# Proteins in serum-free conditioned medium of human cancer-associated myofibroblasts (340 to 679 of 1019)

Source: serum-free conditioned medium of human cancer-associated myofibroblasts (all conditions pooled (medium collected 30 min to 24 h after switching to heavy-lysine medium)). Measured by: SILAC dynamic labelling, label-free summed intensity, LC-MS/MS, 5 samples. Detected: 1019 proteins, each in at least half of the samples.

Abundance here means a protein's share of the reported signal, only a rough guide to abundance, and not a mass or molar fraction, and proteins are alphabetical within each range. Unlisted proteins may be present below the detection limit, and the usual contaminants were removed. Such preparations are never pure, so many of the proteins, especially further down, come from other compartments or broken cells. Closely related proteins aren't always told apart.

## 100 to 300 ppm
AARS1 (Alanine--tRNA ligase, cytoplasmic): usual location: cytoplasm and nucleus; ACTR1B (Beta-centractin): usual location: cytoplasm and cytoskeleton; ADH5 (Alcohol dehydrogenase class-3): usual location: cytoplasm; ALDH9A1 (4-trimethylaminobutyraldehyde dehydrogenase): usual location: cytoplasm and cytosol; ALDOC (Fructose-bisphosphate aldolase C); ANXA5 (Annexin A5); ANXA6 (Annexin A6): usual location: cytoplasm and melanosome; AP2A1 (AP-2 complex subunit alpha-1): usual location: cell membrane and membrane; APEX1 (DNA repair nuclease/redox regulator APEX1): usual location: nucleus and nucleolus; ATIC (Bifunctional purine biosynthesis protein ATIC): usual location: cytoplasm and cytosol; ATP2A2 (Sarcoplasmic/endoplasmic reticulum calcium ATPase 2): usual location: endoplasmic reticulum and sarcoplasmic reticulum membrane; ATP5F1A (ATP synthase F(1) complex subunit alpha, mitochondrial): usual location: mitochondrion and cell membrane; ATP5IF1 (ATPase inhibitor, mitochondrial): usual location: mitochondrion; CACYBP (Calcyclin-binding protein): usual location: nucleus and cytoplasm; CAP2 (Adenylyl cyclase-associated protein 2): usual location: cell membrane; CAPRIN1 (Caprin-1): usual location: cytoplasm and cytoplasmic ribonucleoprotein granule; CAPZA2 (F-actin-capping protein subunit alpha-2); CAV1 (Caveolin-1): usual location: Golgi and cell membrane; CBR1 (Carbonyl reductase [NADPH] 1): usual location: cytoplasm; CCDC25 (Coiled-coil domain-containing protein 25): usual location: cell membrane and endomembrane system; CCDC80 (Coiled-coil domain-containing protein 80): usual location: secreted and extracellular space; CCL2/CCL13 (C-C motif chemokine 2): usual location: secreted; CCN2 (CCN family member 2): usual location: secreted and extracellular space; CDC42 (Cell division control protein 42 homolog): usual location: cell membrane and cytoplasm; CDV3 (Protein CDV3 homolog): usual location: cytoplasm; CHCHD2/CHCHD2P9 (Coiled-coil-helix-coiled-coil-helix domain-containing protein 2): usual location: nucleus and mitochondrion.
CHMP4B (Charged multivesicular body protein 4b): usual location: cytoplasm and cytosol; CLIC4 (Chloride intracellular channel protein 4): usual location: cytoplasm and cytoskeleton; CLSTN1 (Calsyntenin-1): usual location: postsynaptic cell membrane and endoplasmic reticulum; CLTB (Clathrin light chain B): usual location: cytoplasmic vesicle membrane and membrane; CMPK1 (UMP-CMP kinase): usual location: nucleus and cytoplasm; COL5A1 (Collagen alpha-1(V) chain): usual location: secreted and extracellular space; COL5A2 (Collagen alpha-2(V) chain): usual location: secreted and extracellular space; COPG1 (Coatomer subunit gamma-1): usual location: cytoplasm and Golgi; CRK (Adapter molecule crk): usual location: cytoplasm and cell membrane; CRYZ (Quinone oxidoreductase): usual location: cytoplasm; CSDE1 (Cold shock domain-containing protein E1): usual location: cytoplasm and stress granule; CSRP2 (Cysteine and glycine-rich protein 2): usual location: nucleus; CTSD (Cathepsin D): usual location: lysosome and melanosome; DARS1 (Aspartate--tRNA ligase, cytoplasmic): usual location: cytoplasm and cytosol; DDX3X/DDX3Y (ATP-dependent RNA helicase DDX3X): usual location: cell membrane and nucleus; DDX6 (Probable ATP-dependent RNA helicase DDX6): usual location: cytoplasm and p-body; DYNC1LI2 (Cytoplasmic dynein 1 light intermediate chain 2): usual location: cytoplasm and cytoskeleton; DYNLRB1 (Dynein light chain roadblock-type 1): usual location: cytoplasm and cytoskeleton; EDF1 (Endothelial differentiation-related factor 1): usual location: cytoplasm and nucleus; EFEMP1 (EGF-containing fibulin-like extracellular matrix protein 1): usual location: secreted and extracellular space; EHD1 (EH domain-containing protein 1): usual location: recycling endosome membrane and early endosome membrane; EIF1/EIF1B (Eukaryotic translation initiation factor 1): usual location: cytoplasm; EIF2S2 (Eukaryotic translation initiation factor 2 subunit 2): usual location: cytoplasm and cytosol; EIF3D (Eukaryotic translation initiation factor 3 subunit D): usual location: cytoplasm; EIF3H (Eukaryotic translation initiation factor 3 subunit H): usual location: cytoplasm; EIF3I (Eukaryotic translation initiation factor 3 subunit I): usual location: cytoplasm.
EIF3L (Eukaryotic translation initiation factor 3 subunit L): usual location: cytoplasm; EIF4G1 (Eukaryotic translation initiation factor 4 gamma 1): usual location: cytoplasm and nucleus; ELOB (Elongin-B): usual location: nucleus; ENAH (Protein enabled homolog): usual location: cytoplasm and cytoskeleton; ESD (S-formylglutathione hydrolase): usual location: cytoplasm and cytoplasmic vesicle; ETFB (Electron transfer flavoprotein subunit beta): usual location: mitochondrion; EWSR1 (RNA-binding protein EWS): usual location: nucleus and cytoplasm; FARSB (Phenylalanine--tRNA ligase beta subunit): usual location: cytoplasm; FERMT2 (Fermitin family homolog 2): usual location: cytoplasm and cell cortex; FKBP10 (Peptidyl-prolyl cis-trans isomerase FKBP10): usual location: endoplasmic reticulum; FKBP2 (Peptidyl-prolyl cis-trans isomerase FKBP2): usual location: endoplasmic reticulum; G3BP1 (Ras GTPase-activating protein-binding protein 1): usual location: cytoplasm and cytosol; GALNT5 (Polypeptide N-acetylgalactosaminyltransferase 5): usual location: Golgi; GANAB (Neutral alpha-glucosidase AB): usual location: endoplasmic reticulum and Golgi; GAS6 (Growth arrest-specific protein 6): usual location: secreted; GFPT1 (Glutamine--fructose-6-phosphate aminotransferase [isomerizing] 1); GLRX3 (Glutaredoxin-3): usual location: cytoplasm and cytosol; GRHL1 (Grainyhead-like protein 1 homolog): usual location: nucleus; GRN (Progranulin): usual location: secreted and lysosome; GSPT1 (Eukaryotic peptide chain release factor GTP-binding subunit ERF3A); GSR (Glutathione reductase, mitochondrial): usual location: mitochondrion and cytoplasm; GSTP1 (Glutathione S-transferase P): usual location: cytoplasm and mitochondrion; H2BC13/H2BC14/H2BC15/… (Histone H2B type 1-L): usual location: nucleus and chromosome; H4C1 (Histone H4): usual location: nucleus and chromosome; HADHA (Trifunctional enzyme subunit alpha, mitochondrial): usual location: mitochondrion; HADHB (Trifunctional enzyme subunit beta, mitochondrial): usual location: mitochondrion and endoplasmic reticulum.
HMGA1 (High mobility group protein HMG-I/HMG-Y): usual location: nucleus and chromosome; HMGB1/HMGB1P1 (High mobility group protein B1): usual location: nucleus and chromosome; HNRNPAB (Heterogeneous nuclear ribonucleoprotein A/B): usual location: nucleus and cytoplasm; HNRNPDL (Heterogeneous nuclear ribonucleoprotein D-like): usual location: nucleus and cytoplasm; HSPA9 (Stress-70 protein, mitochondrial): usual location: mitochondrion and nucleus; HSPB7 (Heat shock protein beta-7): usual location: cytoplasm and nucleus; HSPD1 (60 kDa heat shock protein, mitochondrial): usual location: mitochondrion; HSPG2 (Basement membrane-specific heparan sulfate proteoglycan core protein): usual location: secreted and extracellular space; ILF3 (Interleukin enhancer-binding factor 3): usual location: nucleus and nucleolus; ITGA2 (Integrin alpha-2): usual location: membrane; ITGBL1 (Integrin beta-like protein 1): usual location: secreted; KLC1 (Kinesin light chain 1): usual location: cell projection and growth cone; LARS1 (Leucine--tRNA ligase, cytoplasmic): usual location: cytoplasm; LDHB (L-lactate dehydrogenase B chain): usual location: cytoplasm and mitochondrion; LIMA1 (LIM domain and actin-binding protein 1): usual location: cytoplasm and cell junction; LIMS1 (LIM and senescent cell antigen-like-containing domain protein 1): usual location: cell junction and focal adhesion; LPP (Lipoma-preferred partner): usual location: nucleus and cytoplasm; LRRFIP1 (Leucine-rich repeat flightless-interacting protein 1): usual location: nucleus and cytoplasm; MAPK1 (Mitogen-activated protein kinase 1): usual location: cytoplasm and cytoskeleton; MAPRE1 (Microtubule-associated protein RP/EB family member 1): usual location: cytoplasm and cytoskeleton; MGLL (Monoglyceride lipase): usual location: cytoplasm and cytosol; MMP10 (Stromelysin-2): usual location: secreted and extracellular space; MTPN (Myotrophin): usual location: cytoplasm and nucleus; MYH10 (Myosin-10): usual location: cell projection and lamellipodium; NAMPT (Nicotinamide phosphoribosyltransferase): usual location: nucleus and cytoplasm; NANS (N-acetylneuraminate-9-phosphate synthase).
NEXN (Nexilin): usual location: cytoplasm and cytoskeleton; NMT1 (Glycylpeptide N-tetradecanoyltransferase 1): usual location: cytoplasm and cytosol; NONO (Non-POU domain-containing octamer-binding protein): usual location: nucleus and nucleolus; NSF (Vesicle-fusing ATPase): usual location: cytoplasm; NSFL1C (NSFL1 cofactor p47): usual location: nucleus and Golgi; NUCKS1 (Nuclear ubiquitous casein and cyclin-dependent kinase substrate 1): usual location: nucleus and chromosome; OLA1 (Obg-like ATPase 1): usual location: cytoplasm and nucleus; PAICS (Bifunctional phosphoribosylaminoimidazole carboxylase/phosphoribosylaminoimidazole succinocarboxamide synthetase); PAK2 (Serine/threonine-protein kinase PAK 2): usual location: cytoplasm and nucleus; PAM (Peptidyl-glycine alpha-amidating monooxygenase): usual location: cytoplasmic vesicle and secretory vesicle membrane; PAMR1 (Inactive serine protease PAMR1): usual location: secreted; PAWR (PRKC apoptosis WT1 regulator protein): usual location: cytoplasm and nucleus; PCBP2 (Poly(rC)-binding protein 2): usual location: nucleus and cytoplasm; PCOLCE (Procollagen C-endopeptidase enhancer 1): usual location: secreted; PDCD6IP (Programmed cell death 6-interacting protein): usual location: cytoplasm and cytosol; PDLIM2 (PDZ and LIM domain protein 2): usual location: cytoplasm and nucleus; PFKL (ATP-dependent 6-phosphofructokinase, liver type): usual location: cytoplasm; PGD (6-phosphogluconate dehydrogenase, decarboxylating): usual location: cytoplasm; PHGDH (D-3-phosphoglycerate dehydrogenase); PICALM (Phosphatidylinositol-binding clathrin assembly protein): usual location: cell membrane and membrane; PIN1 (Peptidyl-prolyl cis-trans isomerase NIMA-interacting 1): usual location: nucleus and cytoplasm; PLAT (Tissue-type plasminogen activator): usual location: secreted and extracellular space; PLAU (Urokinase-type plasminogen activator): usual location: secreted; PLOD2 (Procollagen-lysine,2-oxoglutarate 5-dioxygenase 2): usual location: rough endoplasmic reticulum membrane; PPME1 (Protein phosphatase methylesterase 1); PPP1R12A (Protein phosphatase 1 regulatory subunit 12A): usual location: cytoplasm and cytoskeleton.
PPP2R1A (Serine/threonine-protein phosphatase 2A 65 kDa regulatory subunit A alpha isoform): usual location: cytoplasm and nucleus; PPP2R2A (Serine/threonine-protein phosphatase 2A 55 kDa regulatory subunit B alpha isoform); PRKAR1A (cAMP-dependent protein kinase type I-alpha regulatory subunit): usual location: cell membrane; PRKAR2A (cAMP-dependent protein kinase type II-alpha regulatory subunit): usual location: cytoplasm and cell membrane; PRMT1 (Protein arginine N-methyltransferase 1): usual location: nucleus and nucleoplasm; PSMA7 (Proteasome subunit alpha type-7): usual location: cytoplasm and nucleus; PSMB5 (Proteasome subunit beta type-5): usual location: cytoplasm and nucleus; PSMC3 (26S proteasome regulatory subunit 6A): usual location: cytoplasm and nucleus; PSMC4 (26S proteasome regulatory subunit 6B): usual location: cytoplasm and nucleus; PSMC6 (26S proteasome regulatory subunit 10B): usual location: cytoplasm and nucleus; PSMD11 (26S proteasome non-ATPase regulatory subunit 11): usual location: nucleus and cytoplasm; PYGB (Glycogen phosphorylase, brain form); PYGL (Glycogen phosphorylase, liver form): usual location: cytoplasm and cytosol; QARS1 (Glutamine--tRNA ligase): usual location: cytoplasm and cytosol; RAB11A/RAB11B (Ras-related protein Rab-11A): usual location: cell membrane and endosome membrane; RAI14 (Ankycorbin): usual location: cytoplasm and cytoskeleton; RANBP1 (Ran-specific GTPase-activating protein); RAP1B/RAP1BL/RAP1A (Ras-related protein Rap-1b): usual location: cell membrane and cytoplasm; RARS1 (Arginine--tRNA ligase, cytoplasmic): usual location: cytoplasm and cytosol; RBMX (RNA-binding motif protein, X chromosome): usual location: nucleus; RHOA (Transforming protein RhoA): usual location: cell membrane and cytoplasm; RPL10 (Large ribosomal subunit protein uL16): usual location: cytoplasm; RPL10A (Large ribosomal subunit protein uL1): usual location: cytoplasm; RPL11 (Large ribosomal subunit protein uL5): usual location: nucleus and nucleolus; RPL13 (Large ribosomal subunit protein eL13): usual location: cytoplasm; RPL13A (Large ribosomal subunit protein uL13): usual location: cytoplasm.
RPL15 (Large ribosomal subunit protein eL15): usual location: cytoplasm; RPL17 (Large ribosomal subunit protein uL22): usual location: cytoplasm; RPL18 (Large ribosomal subunit protein eL18): usual location: cytoplasm and cytosol; RPL18A (Large ribosomal subunit protein eL20): usual location: cytoplasm; RPL21 (Large ribosomal subunit protein eL21): usual location: cytoplasm and cytosol; RPL27 (Large ribosomal subunit protein eL27): usual location: cytoplasm and cytosol; RPL27A (Large ribosomal subunit protein uL15): usual location: cytoplasm; RPL29 (Large ribosomal subunit protein eL29): usual location: cytoplasm; RPL3 (Large ribosomal subunit protein uL3): usual location: nucleus and nucleolus; RPL31 (Large ribosomal subunit protein eL31): usual location: cytoplasm; RPL34 (Large ribosomal subunit protein eL34): usual location: cytoplasm and cytosol; RPL35A (Large ribosomal subunit protein eL33): usual location: cytoplasm; RPL38 (Large ribosomal subunit protein eL38): usual location: cytoplasm; RPL8 (Large ribosomal subunit protein uL2): usual location: cytoplasm; RPL9 (Large ribosomal subunit protein uL6): usual location: cytoplasm; RPLP0/RPLP0P6 (Large ribosomal subunit protein uL10): usual location: nucleus and cytoplasm; RPN1 (Dolichyl-diphosphooligosaccharide--protein glycosyltransferase subunit 1): usual location: endoplasmic reticulum and melanosome; RPN2 (Dolichyl-diphosphooligosaccharide--protein glycosyltransferase subunit 2): usual location: endoplasmic reticulum; RPS15A (Small ribosomal subunit protein uS8): usual location: cytoplasm and nucleus; RPS16 (Small ribosomal subunit protein uS9): usual location: cytoplasm and nucleus; RPS17 (Small ribosomal subunit protein eS17): usual location: cytoplasm and nucleus; RPS21 (Small ribosomal subunit protein eS21): usual location: cytoplasm and cytosol; RPS23 (Small ribosomal subunit protein uS12): usual location: cytoplasm and cytosol; RPS24 (Small ribosomal subunit protein eS24): usual location: cytoplasm and nucleus; RPS25 (Small ribosomal subunit protein eS25): usual location: cytoplasm; RPS26/RPS26P11 (Small ribosomal subunit protein eS26): usual location: cytoplasm and cytosol.
RPS27L (Ribosomal protein eS27-like); RPS4X (Small ribosomal subunit protein eS4, X isoform): usual location: cytoplasm and nucleus; RPS5 (Small ribosomal subunit protein uS7): usual location: cytoplasm and nucleus; RPSA (Small ribosomal subunit protein uS2): usual location: cell membrane and cytoplasm; RUVBL1 (RuvB-like 1): usual location: nucleus and nucleoplasm; S100A11 (Protein S100-A11): usual location: cytoplasm and nucleus; S100A13 (Protein S100-A13): usual location: cytoplasm and secreted; S100A6 (Protein S100-A6): usual location: nucleus and cytoplasm; SBDS (Ribosome maturation protein SBDS): usual location: cytoplasm and nucleus; SCG2 (Secretogranin-2): usual location: secreted; SCP2 (Sterol carrier protein 2): usual location: peroxisome and cytoplasm; SEC23A (Protein transport protein Sec23A): usual location: cytoplasmic vesicle and copii-coated vesicle membrane; SEC31A (Protein transport protein Sec31A): usual location: cytoplasm and cytoplasmic vesicle; SEMA7A (Semaphorin-7A): usual location: cell membrane; SERPINF1 (Pigment epithelium-derived factor): usual location: secreted and melanosome; SFN (14-3-3 protein sigma): usual location: cytoplasm and nucleus; SFRP4 (Secreted frizzled-related protein 4): usual location: secreted; SNX6 (Sorting nexin-6): usual location: early endosome and early endosome membrane; SPARC (SPARC): usual location: secreted and extracellular space; SPON2 (Spondin-2): usual location: secreted and extracellular space; SQSTM1 (Sequestosome-1): usual location: cytoplasmic vesicle and autophagosome; SRP9 (Signal recognition particle 9 kDa protein): usual location: cytoplasm; STC1 (Stanniocalcin-1): usual location: secreted; STMN1 (Stathmin): usual location: cytoplasm and cytoskeleton; STRAP (Serine-threonine kinase receptor-associated protein): usual location: cytoplasm and nucleus; SUB1 (Activated RNA polymerase II transcriptional coactivator p15): usual location: nucleus.
SUGT1 (Protein SGT1 homolog): usual location: cytoplasm and nucleus; SUMO2 (Small ubiquitin-related modifier 2): usual location: nucleus and pml body; TFPI (Tissue factor pathway inhibitor): usual location: secreted and microsome membrane; TMA7 (Translation machinery-associated protein 7); TNFRSF11B (Tumor necrosis factor receptor superfamily member 11B): usual location: secreted; TNKS1BP1 (182 kDa tankyrase-1-binding protein): usual location: nucleus and cytoplasm; TPI1 (Triosephosphate isomerase): usual location: cytoplasm; TPM2 (Tropomyosin beta chain): usual location: cytoplasm and cytoskeleton; TUBA1C (Tubulin alpha-1C chain): usual location: cytoplasm and cytoskeleton; TWF2 (Twinfilin-2): usual location: cytoplasm and cytoskeleton; UBE2L3 (Ubiquitin-conjugating enzyme E2 L3): usual location: nucleus and cytoplasm; UBE2M (NEDD8-conjugating enzyme Ubc12); UBE2N/UBE2NL (Ubiquitin-conjugating enzyme E2 N): usual location: nucleus and cytoplasm; UFM1 (Ubiquitin-fold modifier 1): usual location: nucleus and cytoplasm; UGP2 (UTP--glucose-1-phosphate uridylyltransferase): usual location: cytoplasm; USP5 (Ubiquitin carboxyl-terminal hydrolase 5): usual location: cytoplasm and stress granule; VAPA (Vesicle-associated membrane protein-associated protein A): usual location: endoplasmic reticulum and cell membrane; VAPB (Vesicle-associated membrane protein-associated protein B/C): usual location: endoplasmic reticulum; VARS1 (Valine--tRNA ligase); VASP (Vasodilator-stimulated phosphoprotein): usual location: cytoplasm and cytoskeleton; VBP1 (Prefoldin subunit 3): usual location: cytoplasm and nucleus; VEGFC (Vascular endothelial growth factor C): usual location: secreted; VPS26A (Vacuolar protein sorting-associated protein 26A): usual location: cytoplasm and endosome membrane; XRCC5 (X-ray repair cross-complementing protein 5): usual location: nucleus and nucleolus; YBX1 (Y-box-binding protein 1): usual location: cytoplasm and nucleus; YWHAB (14-3-3 protein beta/alpha): usual location: cytoplasm and melanosome.
YWHAQ (14-3-3 protein theta): usual location: cytoplasm; YWHAZ (14-3-3 protein zeta/delta): usual location: cytoplasm and melanosome.

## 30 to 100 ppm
ABI3BP (Target of Nesh-SH3): usual location: secreted; ACBD3 (Golgi resident protein GCP60): usual location: Golgi and mitochondrion; ACO1 (Cytoplasmic aconitate hydratase): usual location: cytoplasm and cytosol; ACP1 (Low molecular weight phosphotyrosine protein phosphatase): usual location: cytoplasm; ACSL4 (Long-chain-fatty-acid--CoA ligase 4): usual location: mitochondrion and peroxisome; ACTR1A (Alpha-centractin): usual location: cytoplasm and cytoskeleton; AIFM1 (Apoptosis-inducing factor 1, mitochondrial): usual location: mitochondrion and cytoplasm; ARHGAP1 (Rho GTPase-activating protein 1): usual location: cytoplasm.
B2M (Beta-2-microglobulin): usual location: secreted and cell surface; BTF3 (Transcription factor BTF3): usual location: cytoplasm and nucleus; CAPN1 (Calpain-1 catalytic subunit): usual location: cytoplasm and cell membrane; CARHSP1 (Calcium-regulated heat-stable protein 1): usual location: cytoplasm and p-body; CARS1 (Cysteine--tRNA ligase, cytoplasmic): usual location: cytoplasm; CAVIN3 (Caveolae-associated protein 3): usual location: cytoplasm and membrane; CD2AP (CD2-associated protein): usual location: cytoplasm and cytoskeleton; CD44 (CD44 antigen): usual location: cell membrane and cell projection.
CFH (Complement factor H): usual location: secreted; CHORDC1 (Cysteine and histidine-rich domain-containing protein 1); CIRBP (Cold-inducible RNA-binding protein): usual location: nucleus and nucleoplasm; COPE (Coatomer subunit epsilon): usual location: cytoplasm and Golgi; COPZ2 (Coatomer subunit zeta-2): usual location: cytoplasm and endoplasmic reticulum; COTL1 (Coactosin-like protein): usual location: cytoplasm and cytoskeleton; CRYAB (Alpha-crystallin B chain): usual location: cytoplasm and nucleus; CTNNA1 (Catenin alpha-1): usual location: cytoplasm and cytoskeleton.
EIF3C/EIF3CL (Eukaryotic translation initiation factor 3 subunit C): usual location: cytoplasm; EIF4H (Eukaryotic translation initiation factor 4H): usual location: cytoplasm and perinuclear region; ELOC (Elongin-C): usual location: nucleus; ETF1 (Eukaryotic peptide chain release factor subunit 1): usual location: cytoplasm; ETFA (Electron transfer flavoprotein subunit alpha, mitochondrial): usual location: mitochondrion; FUBP1 (Far upstream element-binding protein 1): usual location: nucleus; FUS (RNA-binding protein FUS): usual location: nucleus; G3BP2 (Ras GTPase-activating protein-binding protein 2): usual location: cytoplasm and stress granule.
GLG1 (Golgi apparatus protein 1): usual location: Golgi and cytoplasm; GNB1 (Guanine nucleotide-binding protein G(I)/G(S)/G(T) subunit beta-1); GPNMB (Transmembrane glycoprotein NMB): usual location: cell membrane and melanosome membrane; GREM1 (Gremlin-1): usual location: secreted; GRHPR (Glyoxylate reductase/hydroxypyruvate reductase); HNRNPH1 (Heterogeneous nuclear ribonucleoprotein H): usual location: nucleus and nucleoplasm; HNRNPH3 (Heterogeneous nuclear ribonucleoprotein H3): usual location: nucleus; HTRA1 (Serine protease HTRA1): usual location: cell membrane and secreted.
HYOU1 (Hypoxia up-regulated protein 1): usual location: endoplasmic reticulum; IGF2 (Insulin-like growth factor 2): usual location: secreted; ILF2 (Interleukin enhancer-binding factor 2): usual location: nucleus and nucleolus; IMPDH2 (Inosine-5'-monophosphate dehydrogenase 2): usual location: cytoplasm and nucleus; LOX (Protein-lysine 6-oxidase): usual location: secreted and extracellular space; LRRC47 (Leucine-rich repeat-containing protein 47); MESD (LRP chaperone MESD): usual location: endoplasmic reticulum; MTHFD1 (C-1-tetrahydrofolate synthase, cytoplasmic): usual location: cytoplasm.
MYO1C (Unconventional myosin-Ic): usual location: cytoplasm and nucleus; NAP1L1 (Nucleosome assembly protein 1-like 1): usual location: nucleus and melanosome; NUDC (Nuclear migration protein nudC): usual location: cytoplasm and cytoskeleton; OPTN (Optineurin): usual location: cytoplasm and perinuclear region; PABPC4 (Polyadenylate-binding protein 4): usual location: cytoplasm; PAPOLA (Poly(A) polymerase alpha): usual location: cytoplasm and nucleus; PEBP1 (Phosphatidylethanolamine-binding protein 1): usual location: cytoplasm; PLOD3 (Multifunctional procollagen lysine hydroxylase and glycosyltransferase LH3): usual location: rough endoplasmic reticulum and endoplasmic reticulum.
PRDX3 (Thioredoxin-dependent peroxide reductase, mitochondrial): usual location: mitochondrion and cytoplasm; PSMA1 (Proteasome subunit alpha type-1): usual location: cytoplasm and nucleus; PSMA2 (Proteasome subunit alpha type-2): usual location: cytoplasm and nucleus; PSMA3 (Proteasome subunit alpha type-3): usual location: cytoplasm and nucleus; PSMA5 (Proteasome subunit alpha type-5): usual location: cytoplasm and nucleus; PSMB6 (Proteasome subunit beta type-6): usual location: cytoplasm and nucleus; PSMC1 (26S proteasome regulatory subunit 4): usual location: cytoplasm and nucleus; PSMC5 (26S proteasome regulatory subunit 8): usual location: cytoplasm and nucleus.
PSMD1 (26S proteasome non-ATPase regulatory subunit 1); PSMD6 (26S proteasome non-ATPase regulatory subunit 6); PSMD7 (26S proteasome non-ATPase regulatory subunit 7); PSMD9 (26S proteasome non-ATPase regulatory subunit 9); PTBP1 (Polypyrimidine tract-binding protein 1): usual location: nucleus; PTGR1 (Prostaglandin reductase 1): usual location: cytoplasm; PTPN11 (Tyrosine-protein phosphatase non-receptor type 11): usual location: cytoplasm and nucleus; PXN (Paxillin): usual location: cytoplasm and cytoskeleton.
RAB3B (Ras-related protein Rab-3B): usual location: cell membrane and Golgi; RARRES2 (Retinoic acid receptor responder protein 2): usual location: secreted; RCN3 (Reticulocalbin-3): usual location: endoplasmic reticulum; REXO2 (Oligoribonuclease, mitochondrial): usual location: mitochondrion and cytoplasm; RPL23 (Large ribosomal subunit protein uL14): usual location: cytoplasm; RPL26 (Large ribosomal subunit protein uL24): usual location: cytoplasm; RPL35 (Large ribosomal subunit protein uL29): usual location: cytoplasm; RPL36A/RPL36AL (Large ribosomal subunit protein eL42): usual location: cytoplasm.
RPL7 (Large ribosomal subunit protein uL30): usual location: cytoplasm; RPS14 (Small ribosomal subunit protein uS11): usual location: cytoplasm and nucleus; RUVBL2 (RuvB-like 2): usual location: nucleus and nucleoplasm; SEC13 (Protein SEC13 homolog): usual location: cytoplasmic vesicle and copii-coated vesicle membrane; SEC22B (Vesicle-trafficking protein SEC22b): usual location: endoplasmic reticulum and Golgi; SFRP1 (Secreted frizzled-related protein 1): usual location: secreted; SH3GL1 (Endophilin-A2): usual location: cytoplasm and early endosome membrane; SMS (Spermine synthase).
SNX3 (Sorting nexin-3): usual location: early endosome and cytoplasmic vesicle; SNX9 (Sorting nexin-9): usual location: cytoplasmic vesicle membrane and cell membrane; SPAG9 (C-Jun-amino-terminal kinase-interacting protein 4): usual location: cytoplasm and perinuclear region; SPOCK1 (Testican-1): usual location: secreted and extracellular space; SRPX (Sushi repeat-containing protein SRPX): usual location: cell surface; SSB (Lupus La protein): usual location: nucleus; TAF15 (TATA-binding protein-associated factor 2N): usual location: nucleus and cytoplasm; TAX1BP3 (Tax1-binding protein 3): usual location: cytoplasm and nucleus.
TMED7 (Transmembrane emp24 domain-containing protein 7): usual location: endoplasmic reticulum and Golgi; TP53I3 (Quinone oxidoreductase PIG3); UBQLN2 (Ubiquilin-2): usual location: cytoplasm and nucleus; USO1 (General vesicular transport factor p115): usual location: cytoplasm and cytosol; VAC14 (Protein VAC14 homolog): usual location: endosome membrane and microsome membrane; VDAC3 (Non-selective voltage-gated ion channel VDAC3): usual location: mitochondrion and membrane; VPS35 (Vacuolar protein sorting-associated protein 35): usual location: cytoplasm and membrane; YWHAH (14-3-3 protein eta).